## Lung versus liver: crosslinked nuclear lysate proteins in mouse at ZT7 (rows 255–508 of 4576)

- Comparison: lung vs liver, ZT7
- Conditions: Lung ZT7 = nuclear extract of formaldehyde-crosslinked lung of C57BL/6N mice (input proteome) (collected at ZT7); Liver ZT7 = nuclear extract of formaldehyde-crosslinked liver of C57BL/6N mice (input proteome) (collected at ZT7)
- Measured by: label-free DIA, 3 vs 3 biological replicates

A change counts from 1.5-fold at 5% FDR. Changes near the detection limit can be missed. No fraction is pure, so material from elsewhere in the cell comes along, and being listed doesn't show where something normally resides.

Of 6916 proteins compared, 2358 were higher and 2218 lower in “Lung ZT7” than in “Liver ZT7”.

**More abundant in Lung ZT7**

| gene name | description | fold change | same direction in |
| --- | --- | --- | --- |
| Cnn2 | Calponin-2 | 30-fold | 3/3 |
| Lgals3 | Galectin-3 | 30-fold | 3/3 |
| Niban2 | Protein Niban 2 | 30-fold | 3/3 |
| Krt7 | Keratin, type II cytoskeletal 7 | 29-fold | 3/3 |
| Stx3 | Syntaxin-3 | 29-fold | 3/3 |
| Lamc1 | Laminin subunit gamma-1 | 29-fold | 3/3 |
| Treml1 | Trem-like transcript 1 protein | 29-fold | 3/3 |
| Gp1bb | Platelet glycoprotein Ib beta chain | 29-fold | 3/3 |
| Csrp1 | Cysteine and glycine-rich protein 1 | 28-fold | 3/3 |
| Lama5 | Laminin subunit alpha-5 | 28-fold | 3/3 |
| Vwf | von Willebrand factor | 27-fold | 3/3 |
| Calcrl | Calcitonin gene-related peptide type 1 receptor | 27-fold | 3/3 |
| Mmrn1 | Multimerin-1 | 26-fold | 3/3 |
| Slco2a1 | Solute carrier organic anion transporter family member 2A1 | 25-fold | 3/3 |
| Esam | Endothelial cell-selective adhesion molecule | 25-fold | 3/3 |
| Tubb1 | Tubulin beta-1 chain | 25-fold | 3/3 |
| Lamb1 | Laminin subunit beta-1 | 25-fold | 3/3 |
| Dpysl3 | Dihydropyrimidinase-related protein 3 | 24-fold | 3/3 |
| Lum | Lumican | 24-fold | 3/3 |
| Gsn | Gelsolin | 23-fold | 3/3 |
| Ddah2 | Putative hydrolase DDAH2 | 23-fold | 3/3 |
| Lyve1 | Lymphatic vessel endothelial hyaluronic acid receptor 1 | 23-fold | 3/3 |
| Coro1a | Coronin-1A | 23-fold | 3/3 |
| Ppp1r14a | Protein phosphatase 1 regulatory subunit 14A | 22-fold | 3/3 |
| Lcn2 | Neutrophil gelatinase-associated lipocalin | 22-fold | 3/3 |
| Mxra8 | Matrix remodeling-associated protein 8 | 22-fold | 3/3 |
| Flna | Filamin-A | 22-fold | 3/3 |
| Glipr2 | Golgi-associated plant pathogenesis-related protein 1 | 22-fold | 3/3 |
| Twf2 | Twinfilin-2 | 22-fold | 3/3 |
| Tpm2 | Tropomyosin beta chain | 22-fold | 3/3 |
| Pgm2l1 | Glucose 1,6-bisphosphate synthase | 22-fold | 3/3 |
| Fblim1 | Filamin-binding LIM protein 1 | 21-fold | 3/3 |
| Adgrf5 | Adhesion G protein-coupled receptor F5 | 21-fold | 3/3 |
| Art3 | Ecto-ADP-ribosyltransferase 3 | 21-fold | 3/3 |
| Itga6 | Integrin alpha-6 | 21-fold | 3/3 |
| Atp2a3 | Sarcoplasmic/endoplasmic reticulum calcium ATPase 3 | 21-fold | 3/3 |
| Tagln | Transgelin | 21-fold | 3/3 |
| Lama4 | Laminin subunit alpha-4 | 20-fold | 3/3 |
| Gucy1a1 | Guanylate cyclase soluble subunit alpha-1 | 20-fold | 3/3 |
| Npnt | Nephronectin | 20-fold | 3/3 |
| Ppp1r2 | Protein phosphatase inhibitor 2 | 20-fold | 3/3 |
| Cyp2s1 | Cytochrome P450 2S1 | 20-fold | 3/3 |
| Pea15 | Astrocytic phosphoprotein PEA-15 | 20-fold | 3/3 |
| Arhgdia | Rho GDP-dissociation inhibitor 1 | 20-fold | 3/3 |
| Hk1 | Hexokinase-1 | 20-fold | 3/3 |
| Plscr3 | Phospholipid scramblase 3 | 20-fold | 3/3 |
| Synm | Synemin | 20-fold | 3/3 |
| Gnb1 | Guanine nucleotide-binding protein G(I)/G(S)/G(T) subunit beta-1 | 20-fold | 3/3 |
| Serpinb6 | Serpin B6 | 19-fold | 3/3 |
| Bpgm | Bisphosphoglycerate mutase | 19-fold | 3/3 |
| Lmod1 | Leiomodin-1 | 19-fold | 3/3 |
| Pf4 | Platelet factor 4 | 19-fold | 3/3 |
| Bmpr2 | Bone morphogenetic protein receptor type-2 | 19-fold | 3/3 |
| Tgfb1i1 | Transforming growth factor beta-1-induced transcript 1 protein | 18-fold | 3/3 |
| Ngp | Neutrophilic granule protein | 18-fold | 3/3 |
| Vcam1 | Vascular cell adhesion protein 1 | 18-fold | 3/3 |
| Sparcl1 | SPARC-like protein 1 | 18-fold | 3/3 |
| Tubb4a | Tubulin beta-4A chain | 18-fold | 3/3 |
| Lgals1 | Galectin-1 | 18-fold | 3/3 |
| Pycard | Apoptosis-associated speck-like protein containing a CARD | 18-fold | 3/3 |
| G6pdx | Glucose-6-phosphate 1-dehydrogenase X | 18-fold | 3/3 |
| Bin2 | Bridging integrator 2 | 17-fold | 3/3 |
| Hspb1 | Heat shock protein beta-1 | 17-fold | 3/3 |
| Nrp1 | Neuropilin-1 | 17-fold | 3/3 |

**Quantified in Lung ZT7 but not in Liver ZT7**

| gene name | description | replicates detected |
| --- | --- | --- |
| Rab27b | Ras-related protein Rab-27B | 3/3 |
| Sort1 | Sortilin | 3/3 |
| Cd177 | CD177 antigen | 3/3 |
| Flrt3 | Leucine-rich repeat transmembrane protein FLRT3 | 3/3 |
| Mmp9 | Matrix metalloproteinase-9 | 3/3 |
| Lrrc1 | Leucine-rich repeat-containing protein 1 | 3/3 |
| Dpt | Dermatopontin | 3/3 |
| Plaur | Urokinase plasminogen activator surface receptor | 3/3 |
| Efnb2 | Ephrin-B2 | 3/3 |
| Clec14a | C-type lectin domain family 14 member A | 3/3 |
| Adipoq | Adiponectin | 3/3 |
| Art4 | Ecto-ADP-ribosyltransferase 4 | 3/3 |
| Radil | Ras-associating and dilute domain-containing protein | 3/3 |
| Itga2 | Integrin alpha-2 | 3/3 |
| Prtn3 | Myeloblastin | 3/3 |
| Gulp1 | PTB domain-containing engulfment adapter protein 1 | 3/3 |
| Lix1l | LIX1-like protein | 3/3 |
| Ppp1r16b | Protein phosphatase 1 regulatory inhibitor subunit 16B | 3/3 |
| Vsnl1 | Visinin-like protein 1 | 3/3 |
| Myct1 | Myc target protein 1 | 3/3 |
| Ubl3 | Ubiquitin-like protein 3 | 3/3 |
| Ggps1 | Geranylgeranyl pyrophosphate synthase | 3/3 |
| Cpm | Carboxypeptidase M | 3/3 |
| Mfge8 | Lactadherin | 3/3 |
| Rgcc | Regulator of cell cycle RGCC | 3/3 |
| Abi3bp | ABI family member 3 binding protein | 3/3 |
| Pdk3 | [Pyruvate dehydrogenase (acetyl-transferring)] kinase isozyme 3, mitochondrial | 3/3 |
| Loxl1 | Lysyl oxidase homolog 1 | 3/3 |
| Rsph9 | Radial spoke head protein 9 homolog | 3/3 |
| Tspan8 | Tetraspanin-8 | 3/3 |
| Chi3l1 | Chitinase-3-like protein 1 | 3/3 |
| Akr1b10 | Aldo-keto reductase family 1, member B10 (aldose reductase) | 3/3 |
| Sgcb | Beta-sarcoglycan | 3/3 |
| Akap7 | A-kinase anchor protein 7 isoform gamma | 3/3 |
| Kank4 | KN motif and ankyrin repeat domain-containing protein 4 | 3/3 |
| Fbn2 | Fibrillin-2 | 3/3 |
| Prr15l | Proline-rich protein 15-like protein | 3/3 |
| Myo5c | Myosin VC | 3/3 |
| Dpysl5 | Dihydropyrimidinase-related protein 5 | 3/3 |
| Pdzd2 | PDZ domain containing 2 | 3/3 |
| Dtna | Dystrobrevin alpha | 3/3 |
| Ecscr | Endothelial cell-specific chemotaxis regulator | 3/3 |
| Eps8l1 | Epidermal growth factor receptor kinase substrate 8-like protein 1 | 3/3 |
| Rgs18 | Regulator of G-protein signaling 18 | 3/3 |
| Selp | P-selectin | 3/3 |
| Adrb2 | Beta-2 adrenergic receptor | 3/3 |
| Scn3b | Sodium channel regulatory subunit beta-3 | 3/3 |
| Cd200 | OX-2 membrane glycoprotein | 3/3 |
| Arl13b | ADP-ribosylation factor-like protein 13B | 3/3 |
| Sestd1 | SEC14 domain and spectrin repeat-containing protein 1 | 3/3 |
| Msln | Mesothelin | 3/3 |
| Tnnc1 | Troponin C, slow skeletal and cardiac muscles | 3/3 |
| Itgb4 | Integrin beta-4 | 3/3 |
| Slpi | Antileukoproteinase | 3/3 |
| Acoxl | Acyl-coenzyme A oxidase-like protein | 3/3 |
| Spock2 | Testican-2 | 3/3 |
| Mgl2 | Macrophage galactose N-acetyl-galactosamine specific lectin 2 | 3/3 |
| Ly6g6f | Ly6g6f protein | 3/3 |
| Gpm6a | Neuronal membrane glycoprotein M6-a | 3/3 |
| Agpat4 | 1-acyl-sn-glycerol-3-phosphate acyltransferase delta | 3/3 |
| Slc6a14 | Sodium- and chloride-dependent neutral and basic amino acid transporter B(0+) | 3/3 |
| Enah | Protein enabled homolog | 3/3 |
| Scube2 | Signal peptide, CUB and EGF-like domain-containing protein 2 | 3/3 |

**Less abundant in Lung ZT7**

| symbol | name | fold change | same direction in |
| --- | --- | --- | --- |
| Ugt1a7 | UDP-glucuronosyltransferase 1A7 | 19-fold | 3/3 |
| Gne | Bifunctional UDP-N-acetylglucosamine 2-epimerase/N-acetylmannosamine kinase | 19-fold | 3/3 |
| Cyp3a13 | Cytochrome P450 3A13 | 19-fold | 3/3 |
| Etnppl | Ethanolamine-phosphate phospho-lyase | 19-fold | 2/2 |
| Dsg2 | Desmoglein-2 | 18-fold | 3/3 |
| Pex11a | Peroxisomal membrane protein 11A | 18-fold | 2/2 |
| Fdft1 | Squalene synthase | 18-fold | 3/3 |
| Gamt | Guanidinoacetate N-methyltransferase | 18-fold | 3/3 |
| Clmn | Calmin | 18-fold | 3/3 |
| Fggy | FGGY carbohydrate kinase domain-containing protein | 17-fold | 3/3 |
| Pklr | Pyruvate kinase PKLR | 17-fold | 3/3 |
| Ak4 | Adenylate kinase 4, mitochondrial | 17-fold | 3/3 |
| Prph | Peripherin | 17-fold | 3/3 |
| Krt18 | Keratin, type I cytoskeletal 18 | 16-fold | 3/3 |
| Slc25a22 | Mitochondrial glutamate carrier 1 | 16-fold | 3/3 |
| Gch1 | GTP cyclohydrolase 1 | 16-fold | 2/2 |
| Retsat | All-trans-retinol 13,14-reductase | 16-fold | 3/3 |
| Hpd | 4-hydroxyphenylpyruvate dioxygenase | 16-fold | 2/2 |
| Fads2 | Acyl-CoA 6-desaturase | 15-fold | 3/3 |
| Lonp2 | Lon protease homolog 2, peroxisomal | 15-fold | 3/3 |
| Mlx | Max-like protein X | 14-fold | 2/2 |
| Trps1 | Zinc finger transcription factor Trps1 | 14-fold | 3/3 |
| Acss2 | Acetyl-coenzyme A synthetase, cytoplasmic | 14-fold | 3/3 |
| Cyp4f14 | Leukotriene-B4 omega-hydroxylase 3 | 14-fold | 3/3 |
| Cyp2d26 | Cytochrome P450 2D26 | 14-fold | 3/3 |
| Nipsnap1 | Protein NipSnap homolog 1 | 14-fold | 3/3 |
| Cyp51a1 | Lanosterol 14-alpha demethylase | 13-fold | 3/3 |
| Sorbs2 | Sorbin and SH3 domain-containing protein 2 | 13-fold | 3/3 |
| Cdh2 | Cadherin-2 | 13-fold | 3/3 |
| Endog | Endonuclease G, mitochondrial | 13-fold | 3/3 |
| Cebpa | CCAAT/enhancer-binding protein alpha | 13-fold | 3/3 |
| Hsd3b7 | 3 beta-hydroxysteroid dehydrogenase type 7 | 13-fold | 3/3 |
| Pm20d1 | N-fatty-acyl-amino acid synthase/hydrolase PM20D1 | 13-fold | 3/3 |
| Emc9 | ER membrane protein complex subunit 9 | 13-fold | 2/2 |
| Cenpv | Centromere protein V | 13-fold | 3/3 |
| Scd1 | Acyl-CoA desaturase 1 | 12-fold | 3/3 |
| Pcbd1 | Pterin-4-alpha-carbinolamine dehydratase | 12-fold | 3/3 |
| Heatr1 | HEAT repeat-containing protein 1 | 12-fold | 3/3 |
| Acp5 | Tartrate-resistant acid phosphatase type 5 | 12-fold | 3/3 |
| Q5EBG8 | Uncharacterized protein C1orf50 homolog | 12-fold | 3/3 |
| Mpc2 | Mitochondrial pyruvate carrier 2 | 12-fold | 3/3 |
| Asl | Argininosuccinate lyase | 12-fold | 3/3 |
| Setdb1 | Histone-lysine N-methyltransferase SETDB1 | 12-fold | 3/3 |
| Nmnat1 | Nicotinamide/nicotinic acid mononucleotide adenylyltransferase 1 | 12-fold | 3/3 |
| Tysnd1 | Peroxisomal leader peptide-processing protease | 12-fold | 3/3 |
| Sqle | Squalene monooxygenase | 11-fold | 3/3 |
| Eif2s3y | Eukaryotic translation initiation factor 2 subunit 3, Y-linked | 11-fold | 2/2 |
| Adh1 | Alcohol dehydrogenase 1 | 11-fold | 3/3 |
| Lsr | Lipolysis-stimulated lipoprotein receptor | 11-fold | 3/3 |
| Ebp | 3-beta-hydroxysteroid-Delta(8),Delta(7)-isomerase | 11-fold | 3/3 |
| Hbp1 | HMG box-containing protein 1 | 11-fold | 3/3 |
| Cmas | N-acylneuraminate cytidylyltransferase | 11-fold | 3/3 |
| Pigr | Polymeric immunoglobulin receptor | 11-fold | 3/3 |
| Larp1b | La ribonucleoprotein 1B | 11-fold | 2/2 |
| Pex1 | Peroxisomal ATPase PEX1 | 11-fold | 3/3 |
| Acbd5 | Acyl-CoA-binding domain-containing protein 5 | 11-fold | 3/3 |
| Krt8 | Keratin, type II cytoskeletal 8 | 11-fold | 3/3 |
| Abat | 4-aminobutyrate aminotransferase, mitochondrial | 11-fold | 3/3 |
| Cyp1a2 | Cytochrome P450 1A2 | 11-fold | 3/3 |
| Bckdhb | 2-oxoisovalerate dehydrogenase subunit beta, mitochondrial | 10-fold | 3/3 |
| Tmem214 | Transmembrane protein 214 | 10-fold | 3/3 |
| Gstz1 | Maleylacetoacetate isomerase | 10-fold | 3/3 |
| Scp2 | Sterol carrier protein 2 | 10-fold | 3/3 |
| Sephs2 | Selenide, water dikinase 2 | 10-fold | 3/3 |

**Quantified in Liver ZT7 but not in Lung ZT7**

| symbol | description | replicates detected |
| --- | --- | --- |
| Aspg | 60 kDa lysophospholipase | 3/3 |
| Slc25a15 | Mitochondrial ornithine transporter 1 | 3/3 |
| Bbox1 | Gamma-butyrobetaine dioxygenase | 3/3 |
| Slc38a3 | Sodium-coupled neutral amino acid transporter 3 | 3/3 |
| Ugt3a1 | UDP-glucuronosyltransferase 3A1 | 3/3 |
| Slc35a3 | Isoform of Q8R1T4, Solute carrier family 35 (UDP-N-acetylglucosamine (UDP-GlcNAc) transporter), member 3 | 3/3 |
| Cyp2c55 | Cytochrome P450 2C55 | 3/3 |
| Prox1 | Prospero homeobox protein 1 | 3/3 |
| Cyp7b1 | Cytochrome P450 7B1 | 3/3 |
| Acmsd | 2-amino-3-carboxymuconate-6-semialdehyde decarboxylase | 3/3 |
| Sult3a1 | Amine sulfotransferase | 3/3 |
| Rdh16 | Retinol dehydrogenase 16 | 3/3 |
| Cyp17a1 | Steroid 17-alpha-hydroxylase/17,20 lyase | 3/3 |
| Scap | Sterol regulatory element-binding protein cleavage-activating protein | 3/3 |
| Acnat2 | Acyl-coenzyme A amino acid N-acyltransferase 2 | 3/3 |
| Ugt2b35 | UDP-glucuronosyltransferase | 3/3 |
| Gimd1 | GTPase IMAP family member GIMD1 | 3/3 |
| Sult1b1 | Sulfotransferase 1B1 | 3/3 |
| Ugt2b37 | Isoform of P17717, UDP-glucuronosyltransferase | 3/3 |
| Sugct | Succinyl-CoA:glutarate CoA-transferase | 3/3 |
| Upb1 | Beta-ureidopropionase | 3/3 |
| Abcg8 | ATP-binding cassette sub-family G member 8 | 3/3 |
| Slco1a1 | Solute carrier organic anion transporter family member 1A1 | 3/3 |
| Qprt | Nicotinate-nucleotide pyrophosphorylase [carboxylating] | 3/3 |
| Nkrf | NF-kappa-B-repressing factor | 3/3 |
| Rdh16f1 | Rdh16f1 readthrough, RDH16 family member 1 | 3/3 |
| Esrra | Steroid hormone receptor ERR1 | 3/3 |
| Aadat | Kynurenine/alpha-aminoadipate aminotransferase, mitochondrial | 3/3 |
| Hsd11b2 | 11-beta-hydroxysteroid dehydrogenase type 2 | 3/3 |
| Sgk2 | Serine/threonine-protein kinase Sgk2 | 3/3 |
| Hsd3b4 | NADPH-dependent 3-keto-steroid reductase Hsd3b4 | 3/3 |
| Slc22a19 | Solute carrier family 22 member 19 | 3/3 |
| Selenbp2 | Selenium-binding protein 2 | 3/3 |
| Ctrb1 | Chymotrypsinogen B | 3/3 |
| Urb1 | Nucleolar pre-ribosomal-associated protein 1 | 3/3 |
| Oasl1 | 2'-5'-oligoadenylate synthase-like protein 1 | 3/3 |
| Ces2a | Pyrethroid hydrolase Ces2a | 3/3 |
| Acsm2 | Acyl-coenzyme A synthetase ACSM2, mitochondrial | 3/3 |
| Gfra1 | GDNF family receptor alpha-1 | 3/3 |
| Pbld1 | Phenazine biosynthesis-like domain-containing protein 1 | 3/3 |
| Slc39a14 | Metal cation symporter ZIP14 | 3/3 |
| Eva1a | Protein eva-1 homolog A | 3/3 |
| Tlcd2 | TLC domain-containing protein 2 | 3/3 |
| Nags | N-acetylglutamate synthase, mitochondrial | 3/3 |
| Hsd3b5 | NADPH-dependent 3-keto-steroid reductase Hsd3b5 | 3/3 |
| Slc22a28 | Predicted gene, EG434674 | 3/3 |
| Gchfr | GTP cyclohydrolase 1 feedback regulatory protein | 3/3 |
| Ugt1a6b | UDP-glucuronosyltransferase | 3/3 |
| Kmo | Kynurenine 3-monooxygenase | 3/3 |
| Clec4g | C-type lectin domain family 4 member G | 3/3 |
| Khk | Ketohexokinase | 3/3 |
| Rwdd2b | RWD domain-containing protein 2B | 3/3 |
| Dnajc22 | DnaJ homolog subfamily C member 22 | 3/3 |
| Homer2 | Homer protein homolog 2 | 3/3 |
| Tmem254 | Transmembrane protein 254 | 3/3 |
| Dbp | D site-binding protein | 3/3 |
| Glt1d1 | Glycosyltransferase 1 domain-containing protein 1 | 3/3 |
| Usp30 | Ubiquitin carboxyl-terminal hydrolase 30 | 3/3 |
| Sult1c2 | Sulfotransferase 1C2 | 3/3 |
| Cyp2b13 | Cytochrome P450 | 3/3 |
| Ttc39c | Tetratricopeptide repeat protein 39C | 3/3 |
| Noc2l | Nucleolar complex protein 2 homolog | 3/3 |
| Mup3 | Major urinary protein 3 | 3/3 |